== High affinity copper uptake protein 1 (SLC31A1) in Homo sapiens ==

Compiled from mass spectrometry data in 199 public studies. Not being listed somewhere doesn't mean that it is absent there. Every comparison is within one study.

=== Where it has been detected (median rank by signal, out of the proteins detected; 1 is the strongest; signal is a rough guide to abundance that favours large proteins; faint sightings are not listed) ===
- microglia: #700 of 7200 (1 study)
- HCC1937 cells: #940 of 4100 (1 study)
- LS174T cells: #1200 of 6000 (1 study)
- BT-20 cells: #1100 of 4000 (1 study)
- iPSC-derived macrophages: #1700 of 9100 (1 study)
- SK-N-BE(2) cells: #1700 of 7600 (1 study)
- monocyte-derived macrophages: #1600 of 5700 (4 studies, 1500 to 2000)
- intestinal organoid monolayers (Homo sapiens with microbial community): #1800 of 6300 (1 study)
- MDA-MB-415 cells: #1500 of 4000 (1 study)
- blastocyst: #1800 of 5800 (1 study)
- fibroblasts: #1700 of 4700 (3 studies, 1400 to 4800)
- cardiac fibroblasts: #1700 of 3900 (1 study)
- BE(2)-C cells: #2400 of 7400 (1 study)
- liver: #2000 of 4800 (8 studies, middle half 1500 to 2600)
- MCF-7 cells: #2500 of 7400 (5 studies, 1500 to 4800)
- hepatic stellate cells: #2400 of 6400 (1 study)
- HepG2 cells: #2700 of 7800 (10 studies, middle half 2100 to 3200)
- prostate cancer organoids: #2700 of 7100 (1 study)
- aortic endothelial cells: #3100 of 8600 (1 study)
- LPS141 cells: #3000 of 8200 (1 study)
- iPSC-derived microglia: #2300 of 5000 (2 studies, 730 to 3900)
- primary hepatocytes: #2400 of 5400 (2 studies, 2400 to 2500)
- SK-BR-3 cells: #1900 of 3200 (1 study)
- PSN1 cells: #3100 of 8900 (1 study)
- iPSC-derived endothelial cells: #2800 of 6700 (1 study)
- skin fibroblasts: #2400 of 5000 (2 studies, 1400 to 3400)
- pluripotent stem cells: #2600 of 5600 (1 study)
- kidney endothelial cells: #3200 of 8500 (1 study)
- liver endothelial cells: #3200 of 8400 (1 study)
- HEK293 cells: #3000 of 7300 (10 studies, middle half 2500 to 4700)
- hepatocytes: #2400 of 4600 (4 studies, 1800 to 2900)
- RKO cells: #3000 of 7300 (1 study)
- Huh7 cells: #3300 of 8700 (4 studies, 3100 to 4900)
- lung endothelial cells: #3300 of 8500 (1 study)
- AGS cells: #2600 of 5200 (2 studies, 2300 to 2900)
- cholangiocytes: #3100 of 7500 (1 study)
- HT-29 cells: #3500 of 9400 (2 studies, 3300 to 3700)
- organotypic epidermis: #3000 of 6700 (1 study)
- MEG-01 cells: #3200 of 7400 (1 study)
- blood outgrowth endothelial cells: #3500 of 8300 (1 study)
- cardiac endothelial cells: #3500 of 8400 (1 study)
- meibomian gland carcinoma cells: #2400 of 3800 (1 study)
- dermal fibroblasts: #3200 of 6400 (3 studies, 2500 to 5800)
- HUVEC: #3600 of 8500 (3 studies, 2900 to 5000)
- induced pluripotent stem cells: #3500 of 7900 (5 studies, 2600 to 5300)
- jejunal enteroids: #3200 of 6700 (1 study)
- MV4-11 cells: #3300 of 7000 (4 studies, 830 to 5200)
- NCI-H292 cells: #3100 of 6000 (1 study)
- Huh7 cells (Homo sapiens with Severe acute respiratory syndrome coronavirus 2): #3500 of 7600 (1 study)
- brain endothelial cells: #3700 of 8500 (1 study)
- MDA-MB-231 cells: #3900 of 9300 (4 studies, 3300 to 5800)
- PC-3 cells: #3500 of 7200 (2 studies, 2900 to 4100)
- induced hepatocytes: #3100 of 5900 (1 study)
- LGG275 astrocytoma cells: #3000 of 5300 (1 study)
- SW480 cells: #3900 of 8800 (2 studies, 3500 to 4300)
- NCI-H1975 cells: #3700 of 7900 (1 study)
- choroid plexus organoids: #3300 of 6300 (1 study)
- THP-1 macrophages: #3100 of 5500 (3 studies, 790 to 3400)
- gingival fibroblasts (Homo sapiens with Human alphaherpesvirus 1): #3100 of 5200 (1 study)
- OCI-AML3 cells: #2800 of 4300 (1 study)
- colorectal tumor: #4300 of 10000 (1 study)
- MIA PaCa-2 cells: #3800 of 7700 (2 studies)
- 293T cells: #3800 of 7600 (1 study)
- A431 cells: #3900 of 7900 (1 study)
- prostate cancer cells: #4100 of 8400 (2 studies, 4000 to 4100)
- Merkel cell carcinoma xenograft tumor (Homo sapiens with Mus musculus): #4600 of 11000 (1 study)
- K562 cells: #3900 of 7500 (5 studies, 3200 to 4700)
- BLM cells: #3900 of 7700 (1 study)
- DAOY cells: #3700 of 7000 (1 study)
- SK-MEL-147 cells: #4000 of 8000 (1 study)
- HCT116 cells: #4100 of 8500 (4 studies, 3800 to 6500)
- DLD-1 cells: #4200 of 8900 (3 studies, 2700 to 5200)
- 293T cells (Homo sapiens with Severe acute respiratory syndrome coronavirus 2): #4000 of 7600 (1 study)
- skin organoid epidermis: #3800 of 7100 (1 study)
- patient-derived tumoroids: #3800 of 6600 (1 study)
- sperm: #3800 of 6800 (2 studies, 2300 to 5300)
- jejunal mucosa: #3700 of 6400 (1 study)
- thoracic aorta: #3900 of 6800 (1 study)
- myotubes: #3200 of 4800 (1 study)
- Ishikawa cells: #3900 of 6800 (1 study)
- cancer-associated fibroblasts: #3800 of 6400 (1 study)
- MCF7 and T47D cells: #4200 of 7400 (1 study)
- trophectoderm-like cells: #4500 of 8600 (1 study)
- A549-ACE2 cells (Homo sapiens with Severe acute respiratory syndrome-related coronavirus): #3700 of 5700 (1 study)
- glioma stem cells: #4500 of 8500 (2 studies, 4300 to 4800)
- jejunal enterocytes: #3900 of 6200 (1 study)
- Jurkat cells: #4300 of 7500 (3 studies, 4000 to 4700)
- IMR-90 cells: #4300 of 7500 (1 study)
- placenta barrier model: #4300 of 7000 (1 study)
- H460 cells: #4200 of 6500 (1 study)
- CD4+ T cells: #4600 of 7700 (1 study)
- HAP1 cells: #4500 of 7100 (3 studies, 3600 to 4500)
- kidney tubular epithelial cells: #5200 of 9200 (1 study)
- WM239A cells: #4600 of 7200 (1 study)
- NCI-H2030 cells: #4800 of 7900 (1 study)
- SK-MEL-2 cells: #4400 of 6600 (1 study)
- articular chondrocytes: #4700 of 7200 (1 study)
- SK-MEL-28 cells: #5700 of 11000 (1 study)
- OV231 cells: #4700 of 7200 (1 study)
- enteroids: #4400 of 6300 (1 study)
- SNU-C5 cells (Homo sapiens with Escherichia coli): #5300 of 9100 (1 study)
- LS1034 cells: #5000 of 7900 (1 study)
- A549 cells (Homo sapiens with Influenza A virus): #5200 of 8600 (1 study)
- iPSC-derived neurons: #4600 of 6600 (1 study)
- HEK293T cells: #5300 of 8600 (5 studies, 3300 to 5900)
- SNU-C5 cells: #5200 of 8000 (1 study)
- LM2 cells: #5100 of 7400 (1 study)
- SW1463 cells: #5500 of 8600 (1 study)
- T-REx-293 cells: #5700 of 8900 (1 study)
- MDA-MB-468 cells: #6600 of 11000 (1 study)
- HT-1080 cells: #5700 of 8200 (1 study)
- LS180 cells: #7100 of 11000 (1 study)

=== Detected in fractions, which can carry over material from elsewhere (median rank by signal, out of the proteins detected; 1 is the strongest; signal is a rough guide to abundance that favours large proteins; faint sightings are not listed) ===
- MRC-5 cells, extracellular vesicles: #38 of 830 (1 study)
- NBL-S cells, plasma membrane: #97 of 4800 (1 study)
- neuroblastoma xenograft, plasma membrane: #140 of 4300 (1 study)
- REH cells, cell surface: #110 of 2300 (1 study)
- pancreatic stellate cells, cell surface: #110 of 1800 (1 study)
- MIA PaCa-2 cells, cell surface: #94 of 1300 (1 study)
- NB-EBC1 cells, plasma membrane: #220 of 5000 (1 study)
- myeloma plasma cells, cell surface: #140 of 2000 (1 study)
- RS4;11 cells, cell surface: #180 of 2600 (1 study)
- PANC-1 cells, cell surface: #140 of 1400 (1 study)
- B-ALL cell lines, cell surface: #130 of 750 (1 study)
- CD138+ myeloma plasma cells, cell surface: #89 of 330 (1 study)
- NLF cells, plasma membrane: #320 of 4300 (1 study)
- BJAB cells, cell surface: #150 of 940 (1 study)
- OVCAR-8 cells, cell surface: #190 of 1300 (1 study)
- HFFF-TERT fibroblasts, cell surface: #230 of 1900 (2 studies, 220 to 240)
- EBV B lymphoblastoid cells, cell surface: #280 of 2700 (1 study)
- cardiac progenitor cells, extracellular vesicles: #180 of 1100 (1 study)
- NGP cells, plasma membrane: #430 of 5500 (1 study)
- L363 cells, cell surface: #320 of 3000 (1 study)
- ARPE-19 cells, early endosomes: #330 of 2600 (1 study)
- SH-SY5Y cells, plasma membrane: #460 of 4600 (1 study)
- ARPE-19 cells, extracellular vesicles: #290 of 1700 (1 study)
- Kelly cells, plasma membrane: #410 of 3400 (1 study)
- SEM cells, cell surface: #350 of 2400 (1 study)
- ARPE-19 cells, late endosomes: #350 of 2400 (1 study)
- SK-N-AS cells, plasma membrane: #500 of 4400 (1 study)
- MDA-MB-231 cells, extracellular vesicles: #340 of 1900 (2 studies, 270 to 410)
- IMR-5 cells, plasma membrane: #530 of 4500 (1 study)
- SK-N-BE(2)-C cells, plasma membrane: #570 of 4900 (1 study)
- SUP-B15 cells, cell surface: #400 of 2300 (1 study)
- MCF10A cells, extracellular vesicles: #390 of 2100 (1 study)
- SH-SY5Y cells, cell surface: #420 of 2300 (1 study)
- HaCaT cells, cell surface: #310 of 1100 (1 study)
- T128 cells, cell surface: #530 of 2800 (1 study)
- HF-TERT fibroblasts, cell surface (Homo sapiens with human cytomegalovirus): #420 of 1700 (1 study)
- KOPN-8 cells, cell surface: #480 of 2100 (1 study)
- urine, extracellular vesicles: #400 of 1500 (1 study)
- rhabdomyosarcoma cells, membranes: #730 of 4500 (1 study)
- MRC-5 cells, membranes: #640 of 2800 (1 study)
- myoblasts, membranes: #660 of 3000 (1 study)
- ARH-77 cells, cell surface: #660 of 2500 (1 study)
- TOM-1 cells, cell surface: #640 of 2300 (1 study)

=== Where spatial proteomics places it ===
- Golgi apparatus, including endosome and lysosome: HCC827 cells, NCI-H322 cells
- plasma membrane: HEK293 cells
- golgi apparatus (UniProt gives cell membrane and early endosome membrane): SGBS adipocytes

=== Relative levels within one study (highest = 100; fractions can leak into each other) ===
- central nervous system cancer cell lines 100, skin cancer cell lines 82, liver cancer cell lines 78, pleura cancer cell lines 71, down to haematopoietic and lymphoid cancer cell lines 23
- SK-BR-3 cells 100, BT-549 cells 79, HCC1937 cells 77, HCC70 cells 75, down to LCC2 cells 55
- Kupffer cells 100, hepatocytes 94, hepatic stellate cells 67, liver sinusoidal endothelial cells 10
- REH cells cell surface 100, RS4;11 cells cell surface 35, EBV B lymphoblastoid cells cell surface 18, SEM cells cell surface 18, down to BEL-1 cells cell surface 4
- SK-MEL-3 cells 100, G-361 cells 67, RPMI-7951 cells 25, SH-4 cells 15, down to SK-MEL-1 cells 2
- SUP-B15 cells 100, COG-LL-317 cells 78, RPMI-8402 cells 73, MOLT-17 cells 72, down to 380 cells 27
- SK-MEL-2 cells 100, LPS141 cells 70, MCF7 cells 48, NCI-H1975 cells 47, down to Jurkat cells 23
- NCI-H1437 cells culture medium 100, NCI-H1975 cells culture medium 23, NCI-H23 cells culture medium 11

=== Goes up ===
- gemcitabine (20 nM, 24 h) vs untreated [human A375 melanoma cells]: 2.1× (n=3)
- vemurafenib (24 h) vs untreated [human A375 melanoma cells]: 1.6× (n=3)
- term vs second trimester gestation [extracellular vesicles isolated from human amniotic fluid]: 6× (n=6)
- 7 days storage vs immediate processing, citrate tube [large extracellular vesicles isolated from blood plasma of healthy adults]: quantified only in Citrate 7 d (n=3)
- Torin plus ATR inhibitor vs Torin alone [cultured human cells (FamC set)]: 1.3× (n=4)
- rosiglitazone vs solvent control [adipocytes differentiated in culture from stromal vascular fraction cells of human subcutaneous adipose tissue]: 1.5× (n=7)
- 10-fold excess cysteine vs complete medium (24 h) [human HEK293T cells]: 2.3× (n=4)
- 10 µM DUBTAC A1 (48 h) vs DMSO [human Huh7 cells]: 1.5× (n=3)
- serum starvation (0.01% FBS, 1 day) vs complete medium [proliferative early-passage human IMR90 lung fibroblasts]: 1.7× (n=3)
- induced hepatocytes vs iPSCs, both control [induced hepatocytes differentiated from human iPSCs in culture vs human induced pluripotent stem cells]: 1.6× (n=5)
- day 1 vs day 0 of neuronal differentiation [H9 human embryonic stem cells differentiating into induced neurons by NGN2 induction]: 1.4× (n=2)
- day 8 vs day 0 of neuronal differentiation [H9 human embryonic stem cells differentiating into induced neurons by NGN2 induction]: 1.9× (n=2)
- day 10 vs day 0 of neuronal differentiation [H9 human embryonic stem cells differentiating into induced neurons by NGN2 induction]: 1.8× (n=2)
- day 7 of differentiation vs day 0 iPSCs [human Ff-I01 iPSCs differentiated into hepatocyte-like cells in 2D culture]: 1.8× (n=3)
- day 9 of differentiation vs day 0 iPSCs [human Ff-I01 iPSCs differentiated into hepatocyte-like cells in 2D culture]: 1.7× (n=3)
- day 11 of differentiation vs day 0 iPSCs [human Ff-I01 iPSCs differentiated into hepatocyte-like cells in 2D culture]: 3× (n=3)
- day 13 of differentiation vs day 0 iPSCs [human Ff-I01 iPSCs differentiated into hepatocyte-like cells in 2D culture]: 5.1× (n=3); this study has 2 more such comparisons
- MYLIP knockdown vs non-targeting control [lysosomes isolated by Lyso-IP from human K562 CRISPRi cells (total lysosomal extract)]: 1.6× (n=3)
- LNCaP prostate cancer cells vs benign RWPE-1 cells, both in MEM [human LNCaP prostate cancer cells vs human RWPE-1 benign prostate epithelial cells]: 1.6× (n=3)
- compound T (48 h) vs DMSO [human LNCaP cells]: 2.2× (n=3)
- TR-57 (150 nM, 48 h) vs DMSO vehicle [human MDA-MB-231 triple-negative breast cancer cells]: 2.1× (n=11)
- WEHI-092 (10 µM, 24 h) vs DMSO [human MDA-MB-231 breast cancer cells]: 1.8× (n=4)
- WEHI-092 (10 µM, 24 h) vs DMSO [human MiaPaCa-2 pancreatic cancer cells]: 1.7× (n=5)
- day 10 vs day 1 of differentiation, with IGF1 [primary human myotubes differentiated in culture from skeletal muscle myoblasts in serum-free medium]: 1.6× (n=4)
- IFN-γ (48 h) vs no IFN-γ, both with PTP4A1 siRNA [human NCI-H1944 lung adenocarcinoma cells]: 1.4× (n=3)
- compound T (48 h) vs DMSO [human NCI-H660 cells]: 2× (n=3)
- RMC-7977 (168 h) vs DMSO [human PANC-1 pancreatic cancer cells]: 2.7× (n=3)
- β-boswellic acid (50 µM, 48 h) vs untreated [human PC-3 prostate cancer cells]: 1.8× (n=3)
- palbociclib alone (enlarged) vs palbociclib plus Torin1 for 6 days [human RPE1 cells arrested in G1 with palbociclib]: 2.2× (n=3)
- enlarged cells vs contact-inhibited cells, both in palbociclib for 6 days [human RPE1 cells arrested in G1 with palbociclib]: 1.4× (n=3)
- 10 µM TBBPA vs DMSO (8 days) [in vitro differentiated human SGBS adipocytes]: 2.9× (n=4)
- CDS2 knockout vs control sgRNA [human SK-MEL-2 melanoma cells]: 1.9× (n=4)
- PMA-differentiated M0 macrophages vs undifferentiated THP-1 monocytes [PMA-differentiated human THP-1 macrophages vs human THP-1 cells]: 5.3× (n=3)
- 1 mM glyoxal (48 h) vs untreated [primary human umbilical vein endothelial cells (HUVEC)]: 1.6× (n=4)

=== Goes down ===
- 22Rv1 prostate cancer cells vs benign RWPE-1 cells, both in MEM [human 22Rv1 prostate cancer cells vs human RWPE-1 benign prostate epithelial cells]: 1.8× (n=3)
- ITM2B knockdown vs control [migrasomes purified from human 786-O renal carcinoma cells]: 1.6× (n=3)
- TGS1 knockdown vs control shRNA [human acute myeloid leukaemia cells]: 1.6× (n=3)
- SARS-CoV-2 infection (24 h) vs mock [human Calu-3 cells]: 1.3× (n=3)
- Torin vs DMSO [cultured human cells (FamC set)]: 1.4× (n=4)
- embryoid bodies vs iPSCs [embryoid bodies differentiated from human hi12 iPSCs vs human hi12 induced pluripotent stem cells]: 1.7× (n=3)
- HSV-1 infection 48 h vs 0 h [human gingival fibroblasts cultured in vitro]: 2.2× (n=3)
- HSV-1 infection 72 h vs 0 h [human gingival fibroblasts cultured in vitro]: 1.8× (n=3)
- MARCHF6 knockout vs non-targeting control [human HEK293T cells]: 1.3× (n=3)
- HNF4A DNA-binding domain deletion vs wild type, at day 16 [immature hepatocytes (day 16 of differentiation) derived from human embryonic stem cells]: quantified only in Day 16 WT (n=4)
- vaccinia virus infection (18 h) vs mock [human HFFF-TERT fibroblasts, cell-surface glycoprotein enrichment]: 1.5× (n=2)
- Ngn2-induced neurons (18 days) vs hiPSCs [human hiPSC-derived Ngn2-induced neurons vs human hiPSCs]: 4.1× (n=2)
- day 6 vs day 0 of neuronal differentiation [H9 human embryonic stem cells differentiating into induced neurons by NGN2 induction]: 1.3× (n=2)
- day 10 of neuronal differentiation vs undifferentiated iPSCs [human KOLF2.1J iPSCs differentiated into neurons in culture]: 2× (n=5)
- day 14 of neuronal differentiation vs undifferentiated iPSCs [human KOLF2.1J iPSCs differentiated into neurons in culture]: 1.7× (n=5)
- day 21 of neuronal differentiation vs undifferentiated iPSCs [human KOLF2.1J iPSCs differentiated into neurons in culture]: 2× (n=5)
- day 28 of neuronal differentiation vs undifferentiated iPSCs [human KOLF2.1J iPSCs differentiated into neurons in culture]: 2.5× (n=5)
- CDS2 knockout vs control sgRNA [human K562 leukemia cells]: 1.8× (n=4)
- hepatocellular carcinoma tumor vs adjacent non-tumor tissue [liver tissue from patients with hepatocellular carcinoma]: 1.6× (n=124)
- 500 nM brequinar (7 days) vs DMSO [human PaTu-8902 pancreatic cancer cells]: 1.4× (n=3)
- 5 uM brequinar (7 days) vs DMSO [human PaTu-8902 pancreatic cancer cells]: 1.4× (n=3)
- PC3 prostate cancer cells vs benign RWPE-1 cells, both in MEM [human PC3 prostate cancer cells vs human RWPE-1 benign prostate epithelial cells]: 1.9× (n=3)
- SW620 vs SW480 cells [human SW620 colorectal adenocarcinoma cells vs human SW480 colorectal adenocarcinoma cells]: 1.3× (n=3)
- temozolomide for 6 days vs untreated [human U251 glioblastoma cells under continuous temozolomide treatment]: 1.8× (n=5)
- temozolomide for 10 days vs untreated [human U251 glioblastoma cells under continuous temozolomide treatment]: 1.8× (n=5)
- temozolomide for 13 days vs untreated [human U251 glioblastoma cells under continuous temozolomide treatment]: 1.7× (n=5)
- TBXT-inhibiting DARPin D4 vs control DARPin E3_5, both with IGFBP3 knockout [human UM-Chor1 chordoma cells expressing Cas9]: 2.8× (n=3)

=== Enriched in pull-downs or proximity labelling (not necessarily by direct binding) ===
- wild-type envelope pull-down vs control pull-down [anti-FLAG pull-downs from human HaCaT keratinocytes expressing FLAG-tagged dengue virus envelope protein]: 11× (n=3)
- E273T envelope pull-down vs control pull-down [anti-FLAG pull-downs from human HaCaT keratinocytes expressing FLAG-tagged dengue virus envelope protein]: 20× (n=3)
- biotinylated glycoproteins vs non-biotinylated background, parental cells [cell surface of human 293T cells]: 55× (n=4)
- wild-type envelope pull-down vs control pull-down [anti-FLAG pull-downs from human Huh7 cells expressing FLAG-tagged dengue virus envelope protein]: 29× (n=3)
- E273T envelope pull-down vs control pull-down [anti-FLAG pull-downs from human Huh7 cells expressing FLAG-tagged dengue virus envelope protein]: 33× (n=3)
- Ac4GalNAz-labelled pull-down vs vehicle (DMSO) pull-down [streptavidin pull-downs of newly synthesized extracellular matrix proteins from human NCI-H358 lung carcinoma cell tumoroids]: quantified only in tumoroid Ac4GalNAz (n=4)

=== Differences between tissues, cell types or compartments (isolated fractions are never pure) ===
- cancer-associated fibroblasts vs cancer cell lines [Homo sapiens]: 2.1× higher (n=3)
- 30,000 g pellet vs 10,000 g pellet [extracellular vesicles from conditioned medium of human Jurkat cells]: 2.7× higher (n=3)
- 100,000 g pellet vs 10,000 g pellet [extracellular vesicles from conditioned medium of human Jurkat cells]: 4× higher (n=3)
- liver sinusoidal endothelial cells vs hepatocytes [Homo sapiens]: 9.7× lower (n=3)